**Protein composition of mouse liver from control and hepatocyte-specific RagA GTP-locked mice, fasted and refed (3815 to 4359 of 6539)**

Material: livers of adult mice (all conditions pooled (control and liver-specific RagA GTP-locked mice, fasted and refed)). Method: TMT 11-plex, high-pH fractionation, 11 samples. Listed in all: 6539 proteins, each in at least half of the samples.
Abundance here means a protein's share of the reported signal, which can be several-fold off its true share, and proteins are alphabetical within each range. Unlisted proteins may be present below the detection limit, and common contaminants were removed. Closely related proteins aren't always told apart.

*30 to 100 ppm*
Symbol,Name
5730455P16Rik,Protein Njmu-R1
9930021J03Rik,RIKEN cDNA 9930021J03 gene
Aamdc,Mth938 domain-containing protein
Abcg2,Broad substrate specificity ATP-binding cassette transporter ABCG2
Acad12,"Acyl-Coenzyme A dehydrogenase family, member 12"
Acbd4,Acyl-Coenzyme A-binding domain-containing 4
Accs,1-aminocyclopropane-1-carboxylate synthase-like protein 1
Adam10,Disintegrin and metalloproteinase domain-containing protein 10
Adam17,Disintegrin and metalloproteinase domain-containing protein 17
Adam23,Disintegrin and metalloproteinase domain-containing protein 23
Adnp,Activity-dependent neuroprotector homeobox protein
Aga,N(4)-(beta-N-acetylglucosaminyl)-L-asparaginase
Agmo,Alkylglycerol monooxygenase
Aim1,Crystallin beta-gamma domain-containing 1
Akt1,RAC-alpha serine/threonine-protein kinase
Alkbh5,RNA demethylase ALKBH5
Als2cl,ALS2 C-terminal-like protein
Angptl3,Angiopoietin-related protein 3
Ano6,Anoctamin-6
Apaf1,Apoptotic protease-activating factor 1
Apcs,Serum amyloid P-component
Apol9a,Apol9a protein
Arhgef2,Rho guanine nucleotide exchange factor 2
Arhgef37,Rho guanine nucleotide exchange factor 37
Arid1b,AT-rich interactive domain-containing protein 1B
Arih2,E3 ubiquitin-protein ligase ARIH2
Arl2,ADP-ribosylation factor-like protein 2
Armc10,Armadillo repeat-containing protein 10
Armc8,Armadillo repeat-containing protein 8
Arsg,Arylsulfatase G
Atad2b,"ATPase family, AAA domain-containing 2B"
Atf1,Cyclic AMP-dependent transcription factor ATF-1
Atg16l1,Autophagy-related protein 16-1
Atp2b4,Plasma membrane calcium-transporting ATPase 4
Atp6v1g1,V-type proton ATPase subunit G 1
Atp9b,Probable phospholipid-transporting ATPase IIB
Avl9,Late secretory pathway protein AVL9 homolog
B3gat3,Galactosylgalactosylxylosylprotein 3-beta-glucuronosyltransferase 3
Bag1,BAG family molecular chaperone regulator 1
Bag4,BAG family molecular chaperone regulator 4
Banf1,Barrier-to-autointegration factor
Bcam,Basal cell adhesion molecule
Bcap29,B-cell receptor-associated protein 29
Bco1,"Beta,beta-carotene 15,15'-dioxygenase"
Bod1l,Biorientation of chromosomes in cell division protein 1-like 1
Bola2,BolA-like protein 2
Borcs5,BLOC-1-related complex subunit 5
C1qc,Complement C1q subcomponent subunit C
C1rl,Complement C1r subcomponent-like protein
C4bpa,C4b-binding protein
C9,Complement component C9
Cadm1,Cell adhesion molecule 1
Camk1,Calcium/calmodulin-dependent protein kinase type 1
Camsap2,Calmodulin-regulated spectrin-associated protein 2
Carnmt1,Carnosine N-methyltransferase
Casc3,Protein CASC3
Casp7,Caspase-7
Cc2d1a,Coiled-coil and C2 domain-containing protein 1A
Ccdc12,Coiled-coil domain-containing protein 12
Ccdc127,Coiled-coil domain-containing protein 127
Ccdc134,Coiled-coil domain-containing protein 134
Ccdc86,Coiled-coil domain-containing protein 86
Ccny,Cyclin-Y
Cd300lg,CMRF35-like molecule 9
Cd74,H-2 class II histocompatibility antigen gamma chain
Cd81,CD81 antigen
Cdc42ep4,Cdc42 effector protein 4
Cdipt,CDP-diacylglycerol--inositol 3-phosphatidyltransferase
Cdk13,Cyclin-dependent kinase 13
Cdk18,Cyclin-dependent kinase 18
Cdk9,Cyclin-dependent kinase 9
Cdkal1,Threonylcarbamoyladenosine tRNA methylthiotransferase
Cdkn1b,Cyclin-dependent kinase inhibitor 1B
Celf2,CUGBP Elav-like family member 2
Cep170b,Centrosomal protein of 170 kDa protein B
Chid1,Chitinase domain-containing protein 1
Chmp1b2/Chmp1b1,Charged multivesicular body protein 1B2
Chmp2a,Charged multivesicular body protein 2a
Cirbp,Cold-inducible RNA-binding protein
Clcn7,H(+)/Cl(-) exchange transporter 7
Clec3b,Tetranectin
Clec4g,C-type lectin domain family 4 member G
Clptm1l,Lipid scramblase CLPTM1L
Commd6,COMM domain-containing protein 6
Comtd1,Catechol O-methyltransferase domain-containing protein 1
Cops8,COP9 signalosome complex subunit 8
Copz2,Coatomer subunit zeta-2
Coq4,"Ubiquinone biosynthesis protein COQ4 homolog, mitochondrial"
Cpb2,Carboxypeptidase B2
Cpd,Carboxypeptidase D
Cradd,Death domain-containing protein CRADD
Crebbp,Histone lysine acetyltransferase CREBBP
Csnk1g3/Csnk1g2,Casein kinase I isoform gamma-3
Ctcf,Transcriptional repressor CTCF
Ctps2,CTP synthase 2
Ctso,Cathepsin O
Cwc15,Spliceosome-associated protein CWC15 homolog
Cwc27,Spliceosome-associated protein CWC27 homolog
Cyb5r1,NADH-cytochrome b5 reductase 1
Cyp2c38,Cytochrome P450 2C38
Dcakd,Dephospho-CoA kinase domain-containing protein
Ddhd2,Triacylglycerol hydrolase DDHD2
Ddx47,Probable ATP-dependent RNA helicase DDX47
Ddx50,ATP-dependent RNA helicase DDX50
Ddx51,ATP-dependent RNA helicase DDX51
Ddx56,Probable ATP-dependent RNA helicase DDX56
Dhrsx,Polyprenol dehydrogenase
Dhx37,DEAH (Asp-Glu-Ala-His) box polypeptide 37
Dicer1,Endoribonuclease Dicer
Dip2b,Disco-interacting protein 2 homolog B
Dipk2a,Divergent protein kinase domain 2A
Dis3l,DIS3-like exonuclease 1
Dlgap4,Disks large-associated protein 4
Dmtn,Dematin
Dnmt1,DNA (cytosine-5)-methyltransferase 1
Dnttip2,Deoxynucleotidyltransferase terminal-interacting protein 2
Dock2,Dedicator of cytokinesis protein 2
Dock5,Dedicator of cytokinesis protein 5
Dock9,Dedicator of cytokinesis protein 9
Dpysl3,Dihydropyrimidinase-related protein 3
Dst,Dystonin
Dynll1,"Dynein light chain 1, cytoplasmic"
Edem3,ER degradation-enhancing alpha-mannosidase-like protein 3
Eef2k,Eukaryotic elongation factor 2 kinase
Ehd2,EH domain-containing protein 2
Eif2ak2,"Interferon-induced, double-stranded RNA-activated protein kinase"
Eif2b2,Translation initiation factor eIF2B subunit beta
Eipr1,EARP and GARP complex-interacting protein 1
Elmo2,Engulfment and cell motility protein 2
Elmod2,ELMO domain-containing protein 2
Elp1,Elongator complex protein 1
Elp3,Elongator complex protein 3
Emc10,ER membrane protein complex subunit 10
Emg1,Ribosomal RNA small subunit methyltransferase NEP1
Enpp3,Ectonucleotide pyrophosphatase/phosphodiesterase family member 3
Entpd1,Ectonucleoside triphosphate diphosphohydrolase 1
Ep400,E1A-binding protein p400
Ephb4,Ephrin type-B receptor 4
Erg28,Ergosterol biosynthetic protein 28 homolog
Exoc6b,Exocyst complex component 6B
Exosc5,Exosome complex component RRP46
Exosc9,Exosome complex component RRP45
F11,Coagulation factor XI
F12,Coagulation factor XII
F13b,Coagulation factor XIII B chain
Fads6,Fatty acid desaturase 6
Fam20b,Glycosaminoglycan xylosylkinase
Fam32a,Protein FAM32A
Fam84b,"Family with sequence similarity 84, member B"
Fbxo22,F-box only protein 22
Fchsd2,F-BAR and double SH3 domains protein 2
Fer,Tyrosine-protein kinase Fer
Fetub,Fetuin-B
Fgd6,"FYVE, RhoGEF and PH domain-containing protein 6"
Fhl1,Four and a half LIM domains protein 1
Fkbp9,Peptidyl-prolyl cis-trans isomerase FKBP9
FRRS1,Ferric-chelate reductase 1
Gabpa,GA-binding protein alpha chain
Gatb,"Glutamyl-tRNA(Gln) amidotransferase subunit B, mitochondrial"
Get4,Golgi to ER traffic protein 4 homolog
Gid8,Glucose-induced degradation protein 8 homolog
Gla,Alpha-galactosidase A
Glmn,Glomulin
Gls,"Glutaminase kidney isoform, mitochondrial"
Gm29609,General transcription factor 3C polypeptide 2
Gm4951,Interferon-gamma-inducible GTPase Ifgga2 protein
Gmeb2,Glucocorticoid modulatory element-binding protein 2
Gorasp1,Golgi reassembly-stacking protein 1
Gosr2,Golgi SNAP receptor complex member 2
Gpr180,Integral membrane protein GPR180
Gpx7,Glutathione peroxidase 7
Grk2,Beta-adrenergic receptor kinase 1
Gtf2e1,General transcription factor IIE subunit 1
Gtf3c4,General transcription factor 3C polypeptide 4
H2-Eb1,"H-2 class II histocompatibility antigen, E-S beta chain"
Hax1,HCLS1-associated protein X-1
Hccs,Holocytochrome c-type synthase
Heatr5a,HEAT repeat-containing protein 5A
Helb,DNA helicase B
Herpud1,Homocysteine-responsive endoplasmic reticulum-resident ubiquitin-like domain member 1 protein
Hexim1,Protein HEXIM1
Hint3,Adenosine 5'-monophosphoramidase HINT3
Hmgb3,High mobility group protein B3
Hnf4a,Hepatocyte nuclear factor 4-alpha
Homer3,Homer protein homolog 3
Hspa12b,Heat shock 70 kDa protein 12B
Ighv1-81,Immunoglobulin heavy variable 1-81
Igkv12-44,Immunoglobulin kappa variable 12-44
Igkv8-30,Immunoglobulin kappa chain variable 8-30
Iglc1,Ig lambda-1 chain C region
Il18,Interleukin-18
Ints12,Integrator complex subunit 12
Ints3,Integrator complex subunit 3
Ints5,Integrator complex subunit 5
Ints7,Integrator complex subunit 7
Ints8,Integrator complex subunit 8
Irs2,Insulin receptor substrate 2
Isoc2b,Isochorismatase domain-containing protein 2B
Ivns1abp,Influenza virus NS1A-binding protein homolog
Kalrn,Kalirin
Kat8,Histone acetyltransferase KAT8
Kdsr,3-ketodihydrosphingosine reductase
Keap1,Kelch-like ECH-associated protein 1
Kiaa0232,Uncharacterized protein KIAA0232
Kifbp,KIF-binding protein
Kpna6,Importin subunit alpha-7
Lama5,Laminin subunit alpha-5
Lancl2,LanC-like protein 2
Ldlrap1,Low density lipoprotein receptor adapter protein 1
Lemd2,LEM domain-containing protein 2
Lemd3,Inner nuclear membrane protein Man1
Lipt2,"Octanoyl-[acyl-carrier-protein]:protein N-octanoyltransferase LIPT2, mitochondrial"
Lman2l,VIP36-like protein
Lnpk,Endoplasmic reticulum junction formation protein lunapark
Lrrc57,Leucine-rich repeat-containing protein 57
Lsp1,Lymphocyte-specific protein 1
Lyve1,Lymphatic vessel endothelial hyaluronic acid receptor 1
Lztfl1,Leucine zipper transcription factor-like protein 1
Maco1,Macoilin
Maea,E3 ubiquitin-protein transferase MAEA
Map2k6,Dual specificity mitogen-activated protein kinase kinase 6
Map3k20,Mitogen-activated protein kinase kinase kinase 20
Map3k4,Mitogen-activated protein kinase kinase kinase 4
Map4k3,Mitogen-activated protein kinase kinase kinase kinase 3
Mapt,Microtubule-associated protein tau
Masp1,Mannan-binding lectin serine protease 1
Mboat7,Membrane-bound acylglycerophosphatidylinositol O-acyltransferase MBOAT7
Mcam,Cell surface glycoprotein MUC18
Mcm3,DNA replication licensing factor MCM3
Mcmbp,Mini-chromosome maintenance complex-binding protein
Mgst3,"Glutathione S-transferase 3, mitochondrial"
Mief1,Mitochondrial dynamics protein MID51
Mien1,Migration and invasion enhancer 1
Mkln1,Muskelin
Mmgt1,ER membrane protein complex subunit 5
Mmp9,Matrix metalloproteinase-9
Morf4l1,Mortality factor 4-like protein 1
Mphosph10,U3 small nucleolar ribonucleoprotein protein MPP10
Mpo,Myeloperoxidase
Mrpl16,Large ribosomal subunit protein uL16m
Mrpl17,Large ribosomal subunit protein bL17m
Mrpl21,Large ribosomal subunit protein bL21m
Mrpl23,Large ribosomal subunit protein uL23m
Mrpl30,Large ribosomal subunit protein uL30m
Mrpl52,Large ribosomal subunit protein mL52
Mrps16,Small ribosomal subunit protein bS16m
Mrps17,Small ribosomal subunit protein uS17m
Mrps18b,Small ribosomal subunit protein mS40
Mrps2,Small ribosomal subunit protein uS2m
Mrps25,Small ribosomal subunit protein mS25
Mrps33,Small ribosomal subunit protein mS33
Msh6,DNA mismatch repair protein Msh6
Mst1,Hepatocyte growth factor-like protein
Mta1,Metastasis-associated protein MTA1
Mtfr1l,Mitochondrial fission regulator 1-like
Mtmr12,Myotubularin-related protein 12
Mtmr6,"Phosphatidylinositol-3,5-bisphosphate 3-phosphatase MTMR6"
Mtmr9,Myotubularin-related protein 9
Mtnd5,NADH-ubiquinone oxidoreductase chain 5
Mtrfr,Mitochondrial translation release factor in rescue
Mup3,Major urinary protein 3
Myo1f,Unconventional myosin-If
Myo7a,Unconventional myosin-VIIa
Myorg,Myogenesis-regulating glycosidase
Nadk,NAD kinase
Nanp,N-acylneuraminate-9-phosphatase
Nat8f7/Nat8f3,N-acetyltransferase family 8 member 7
Ncbp3,Nuclear cap-binding protein subunit 3
Ncstn,Nicastrin
Ndufaf5,"Arginine-hydroxylase NDUFAF5, mitochondrial"
Necap2,Adaptin ear-binding coat-associated protein 2
Nectin3,Nectin-3
Nedd4l,E3 ubiquitin-protein ligase NEDD4-like
Nelfa,Negative elongation factor A
Neo1,Neogenin
Nfib,Nuclear factor 1 B-type
Nfix,Nuclear factor 1 X-type
Nfkb2,Nuclear factor NF-kappa-B p100 subunit
Nhlrc3,NHL repeat-containing protein 3
Nhp2,H/ACA ribonucleoprotein complex subunit 2
Niban2,Protein Niban 2
Nipbl,Nipped-B-like protein
Nisch,Nischarin
Nop14,Nucleolar protein 14
Nras,GTPase NRas
Ntm,Neurotrimin
Nubp2,Cytosolic Fe-S cluster assembly factor NUBP2
Nudcd2,NudC domain-containing protein 2
Nudt9,"ADP-ribose pyrophosphatase, mitochondrial"
Nup35,Nucleoporin NUP35
Nup37,Nucleoporin Nup37
Nup85,Nuclear pore complex protein Nup85
Nup88,Nuclear pore complex protein Nup88
Nutf2,Nuclear transport factor 2
Nxt1,NTF2-related export protein 1
Oas3,2'-5'-oligoadenylate synthase 3
Ogfod3,2-oxoglutarate and iron-dependent oxygenase domain-containing protein 3
Otud6b,Deubiquitinase OTUD6B
Oxct1,"Succinyl-CoA:3-ketoacid coenzyme A transferase 1, mitochondrial"
P01644,Ig kappa chain V-V region HP R16.7
Pafah1b3,Platelet-activating factor acetylhydrolase IB subunit alpha1
Pak1ip1,p21-activated protein kinase-interacting protein 1
Parg,Poly(ADP-ribose) glycohydrolase
Parn,Poly(A)-specific ribonuclease PARN
Parp10,Protein mono-ADP-ribosyltransferase PARP10
Pawr,PRKC apoptosis WT1 regulator protein
Pbdc1,Protein PBDC1
Pcp4l1,Purkinje cell protein 4-like protein 1
Pde8a,"High affinity cAMP-specific and IBMX-insensitive 3',5'-cyclic phosphodiesterase 8A"
Pelp1,"Proline-, glutamic acid- and leucine-rich protein 1"
Pex11a,Peroxisomal membrane protein 11A
Pex19,Peroxisomal biogenesis factor 19
Pex7,Peroxisomal targeting signal 2 receptor
Pfdn4,Prefoldin subunit 4
Pfdn5,Prefoldin subunit 5
Pgm5,Phosphoglucomutase-like protein 5
Phaf1,Phagosome assembly factor 1
Phka1,"Phosphorylase b kinase regulatory subunit alpha, skeletal muscle isoform"
Pi4k2b,Phosphatidylinositol 4-kinase type 2-beta
Pi4kb,Phosphatidylinositol 4-kinase beta
Pik3ca,"Phosphatidylinositol 4,5-bisphosphate 3-kinase catalytic subunit alpha isoform"
Pin1,Peptidyl-prolyl cis-trans isomerase NIMA-interacting 1
Pin4,Peptidyl-prolyl cis-trans isomerase NIMA-interacting 4
Pip4k2c,Phosphatidylinositol 5-phosphate 4-kinase type-2 gamma
Pla2g6,85/88 kDa calcium-independent phospholipase A2
Plcg2,"1-phosphatidylinositol 4,5-bisphosphate phosphodiesterase gamma-2"
Plch1,"1-phosphatidylinositol 4,5-bisphosphate phosphodiesterase eta-1"
Plekhg3,Pleckstrin homology domain-containing family G member 3
Plekho2,Pleckstrin homology domain-containing family O member 2
Pnpla7,Patatin-like phospholipase domain-containing protein 7
Poglut3,Protein O-glucosyltransferase 3
Polb,DNA polymerase beta
Polr1a,DNA-directed RNA polymerase I subunit RPA1
Polr2c,DNA-directed RNA polymerase II subunit RPB3
Polr3a,DNA-directed RNA polymerase subunit
Pop1,"Processing of precursor 1, ribonuclease P/MRP family, (S. cerevisiae)"
Ppig,Peptidyl-prolyl cis-trans isomerase G
Ppp1r12c,Protein phosphatase 1 regulatory subunit 12C
Ppp2r2d,Serine/threonine-protein phosphatase 2A 55 kDa regulatory subunit B delta isoform
Prkaca,cAMP-dependent protein kinase catalytic subunit alpha
Prkg1,cGMP-dependent protein kinase 1
Proc,Vitamin K-dependent protein C
Pros1,Vitamin K-dependent protein S
Prpf39,Pre-mRNA-processing factor 39
Prps1l1,Phosphoribosyl pyrophosphate synthetase 1-like 1
Prps2,Ribose-phosphate pyrophosphokinase 2
Psd3,PH and SEC7 domain-containing protein 3
Psmg1,Proteasome assembly chaperone 1
Psmg2,Proteasome assembly chaperone 2
Pten,"Phosphatidylinositol 3,4,5-trisphosphate 3-phosphatase and dual-specificity protein phosphatase PTEN"
Ptgfrn,Prostaglandin F2 receptor negative regulator
Ptpn2,Tyrosine-protein phosphatase non-receptor type 2
Ptpn9,Tyrosine-protein phosphatase non-receptor type 9
Pum3,Pumilio homolog 3
Pus10,tRNA pseudouridine synthase Pus10
Pus7,Pseudouridylate synthase 7 homolog
Pusl1,tRNA pseudouridine synthase-like 1
Q6PIU9,Uncharacterized protein FLJ45252 homolog
Q8BN57,Protein C3orf33 homolog
Qpctl,Glutaminyl-peptide cyclotransferase-like protein
Rab13,Ras-related protein Rab-13
Rab1a,Ras-related protein Rab-1A
Rab22a,Ras-related protein Rab-22A
Rab29,Ras-related protein Rab-7L1
Rab3ip,Rab-3A-interacting protein
Rabep2,Rab GTPase-binding effector protein 2
Rabgef1,Rab5 GDP/GTP exchange factor
Rabl6,Rab-like protein 6
Rac2,Ras-related C3 botulinum toxin substrate 2
Ralbp1,RalA-binding protein 1
Rasa1,RAS p21 protein activator 1
Rasal2,RAS protein activator-like 2
Rbks,Ribokinase
Rcl1,RNA 3'-terminal phosphate cyclase-like protein
Rcn2,Reticulocalbin-2
Rcor1,REST corepressor 1
Rdh1,Retinol dehydrogenase 1 (All trans)
Renbp,N-acylglucosamine 2-epimerase
Rexo4,RNA exonuclease 4
Rfk,Riboflavin kinase
Rhpn2,Rhophilin-2
Ric8a,Chaperone Ric-8A
Rictor,Rapamycin-insensitive companion of mTOR
Rin3,Ras and Rab interactor 3
Rint1,RAD50-interacting protein 1
Rnf14,E3 ubiquitin-protein ligase RNF14
Rnf181,E3 ubiquitin-protein ligase RNF181
Rnf20,E3 ubiquitin-protein ligase BRE1A
Rnf214,RING finger protein 214
Rnps1,RNA-binding protein with serine-rich domain 1
Rpl7l1,Large ribosomal subunit protein uL30-like 1
Rrp15,RRP15-like protein
Rsrc2,Arginine/serine-rich coiled-coil protein 2
Rtf2,Replication termination factor 2
Rwdd1,RWD domain-containing protein 1
Rwdd4,RWD domain-containing protein 4
S100a13,Protein S100-A13
Saa2,Serum amyloid A-2 protein
Samd9l,Sterile alpha motif domain-containing protein 9-like
Sbno1,Protein strawberry notch homolog 1
Sc5d,Lathosterol oxidase
Scamp4,Secretory carrier-associated membrane protein 4
Sco2,"Protein SCO2 homolog, mitochondrial"
Sdhaf4,"Succinate dehydrogenase assembly factor 4, mitochondrial"
Sdhd,"Succinate dehydrogenase [ubiquinone] cytochrome b small subunit, mitochondrial"
Sdr42e1,Short-chain dehydrogenase/reductase family 42E member 1
Sec61g,Protein transport protein Sec61 subunit gamma
Selenoi,Ethanolaminephosphotransferase 1
Sema4g,Semaphorin-4G
Senp3,Sentrin-specific protease 3
Serpinb8,Serpin B8
Sgsh,Heparan N-sulfatase
Sh3bgrl3,SH3 domain-binding glutamic acid-rich-like protein 3
Shank3,SH3 and multiple ankyrin repeat domains protein 3
Sipa1,Signal-induced proliferation-associated protein 1
Sirt3,NAD-dependent protein deacetylase sirtuin-3
Slc22a30,"Solute carrier family 22, member 30"
Slc25a4,ADP/ATP translocase 1
Slc25a46,Mitochondrial outer membrane protein SLC25A46
Slc30a1,Proton-coupled zinc antiporter SLC30A1
Slc30a9,"Proton-coupled zinc antiporter SLC30A9, mitochondrial"
Slc39a7,Zinc transporter SLC39A7
Slc43a1,Large neutral amino acids transporter small subunit 3
Slc43a2,Large neutral amino acids transporter small subunit 4
Slc44a2,Choline transporter-like protein 2
Slco2a1,Solute carrier organic anion transporter family member 2A1
Smad2,Mothers against decapentaplegic homolog 2
Smap,Small acidic protein
Smndc1,Survival of motor neuron-related-splicing factor 30
Smpd2,Sphingomyelin phosphodiesterase 2
Smpdl3a,Cyclic GMP-AMP phosphodiesterase SMPDL3A
Snca,Alpha-synuclein
Snrk,SNF-related serine/threonine-protein kinase
Snx17,Sorting nexin-17
Sptlc2,Serine palmitoyltransferase 2
Sqstm1,Sequestosome-1
Srek1,Splicing regulatory glutamine/lysine-rich protein 1
Srgap3,SLIT-ROBO Rho GTPase-activating protein 3
Srsf11,Serine/arginine-rich-splicing factor 11
Srsf9,Serine/arginine-rich splicing factor 9
St6gal1,"Beta-galactoside alpha-2,6-sialyltransferase 1"
Steap3,Metalloreductase STEAP3
Stk25,Serine/threonine-protein kinase 25
Stra6l,Stimulated by retinoic acid gene 6 protein-like
Stx16,Syntaxin-16
Sumf2,Inactive C-alpha-formylglycine-generating enzyme 2
Susd2,Sushi domain-containing protein 2
Syngr2,Synaptogyrin-2
Syvn1,E3 ubiquitin-protein ligase synoviolin
Tacc1,Transforming acidic coiled-coil-containing protein 1
Tamm41,"Phosphatidate cytidylyltransferase, mitochondrial"
Tasor,Protein TASOR
Tbc1d2b,TBC1 domain family member 2B
Tbk1,Serine/threonine-protein kinase TBK1
Tdrkh,Tudor and KH domain-containing protein
Tefm,"Transcription elongation factor, mitochondrial"
Tex264,Testis-expressed protein 264 homolog
Thtpa,Thiamine-triphosphatase
Timm17b,Mitochondrial import inner membrane translocase subunit Tim17-B
Timm8b,Mitochondrial import inner membrane translocase subunit Tim8 B
Tk2,"Thymidine kinase 2, mitochondrial"
Tm7sf3,Transmembrane 7 superfamily member 3
Tmbim6,Bax inhibitor 1
Tmcc1,Transmembrane and coiled-coil domains protein 1
Tmco1,Calcium load-activated calcium channel
Tmem160,Transmembrane protein 160
Tmem19,Transmembrane protein 19
Tmem209,Transmembrane protein 209
Tmem245,Transmembrane protein 245
Tmem33,Transmembrane protein 33
Tmem43,Transmembrane protein 43
Tmem53,Transmembrane protein 53
Tmf1,TATA element modulatory factor
Tnpo2,Transportin-2
Tollip,Toll-interacting protein
Tomm20,Mitochondrial import receptor subunit TOM20 homolog
Tomm34,Mitochondrial import receptor subunit TOM34
Tox4,TOX high mobility group box family member 4
Tpk1,Thiamine pyrophosphokinase 1
Tprg1l,Tumor protein p63-regulated gene 1-like protein
Tradd,Tumor necrosis factor receptor type 1-associated DEATH domain protein
Tram1,Translocating chain-associated membrane protein 1
Trappc6b,Trafficking protein particle complex subunit 6B
Trappc9,Trafficking protein particle complex subunit 9
Trex1,Three-prime repair exonuclease 1
Trim21,E3 ubiquitin-protein ligase TRIM21
Trip10,Cdc42-interacting protein 4
Trmt1,tRNA (guanine(26)-N(2))-dimethyltransferase
Trmt2a,tRNA (uracil-5-)-methyltransferase homolog A
Trmt5,tRNA (guanine(37)-N(1))-methyltransferase
Trmt6,tRNA (adenine(58)-N(1))-methyltransferase non-catalytic subunit TRM6
Trmt61a,tRNA (adenine(58)-N(1))-methyltransferase catalytic subunit TRMT61A
Tsr2,Pre-rRNA-processing protein TSR2 homolog
Ttc4,Tetratricopeptide repeat protein 4
Ttpal,Alpha-tocopherol transfer protein-like
Ttyh2,Protein tweety homolog 2
Tubg1/Tubg2,Tubulin gamma-1 chain
Tubgcp2,Gamma-tubulin complex component 2
Txndc15,Thioredoxin domain-containing protein 15
Tyk2,Non-receptor tyrosine-protein kinase TYK2
Ubac1,Ubiquitin-associated domain-containing protein 1
Ubac2,Ubiquitin-associated domain-containing protein 2
Ubap1,Ubiquitin-associated protein 1
Ube2g1,Ubiquitin-conjugating enzyme E2 G1
Ube2q1,Ubiquitin-conjugating enzyme E2 Q1
Ube2v2,Ubiquitin-conjugating enzyme E2 variant 2
Ubr3,E3 ubiquitin-protein ligase UBR3
Upf3b,UPF3 regulator of nonsense transcripts homolog B (yeast)
Upp2,Uridine phosphorylase 2
Uqcc1,Ubiquinol-cytochrome c reductase complex assembly factor 1
Uqcr10,Cytochrome b-c1 complex subunit 9
Vars2,"Valine--tRNA ligase, mitochondrial"
Vipas39,Spermatogenesis-defective protein 39 homolog
Virma,Protein virilizer homolog
Vps41,Vacuolar protein sorting-associated protein 41 homolog
Vps50,Syndetin
Wbscr27,Methyltransferase-like 27
Wdr20,"MCG14935, isoform CRA_a"
Wdr24,GATOR2 complex protein WDR24
Wdr36,WD repeat domain 36
Wdr37,WD repeat-containing protein 37
Wdr43,WD repeat-containing protein 43
Wdr46,WD repeat-containing protein 46
Wdr48,WD repeat-containing protein 48
Wipf2,WAS/WASL-interacting protein family member 2
Ybx3,Y-box-binding protein 3
Ythdf2,YTH domain-containing family protein 2
Zbtb11,Zinc finger and BTB domain-containing protein 11
Zc3h7b,Zinc finger CCCH type-containing 7B
Zc3hc1,Zinc finger C3HC-type protein 1
Zfpl1,Zinc finger protein-like 1
Zmat2,Zinc finger matrin-type protein 2
Znf330,Zinc finger protein 330
Zng1,Zinc-regulated GTPase metalloprotein activator 1

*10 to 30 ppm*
Symbol,Name
Akap8l,A-kinase anchor protein 8-like
Ankle2,Ankyrin repeat and LEM domain-containing protein 2
Casp1,Caspase-1
Clec16a,Protein CLEC16A
Fbln5,Fibulin-5
Fbxo30,F-box only protein 30
Lbp,Lipopolysaccharide-binding protein
Metap1d,"Methionine aminopeptidase 1D, mitochondrial"
Mlh1,DNA mismatch repair protein Mlh1
Otud7b,OTU domain-containing protein 7B
Thoc3,THO complex subunit 3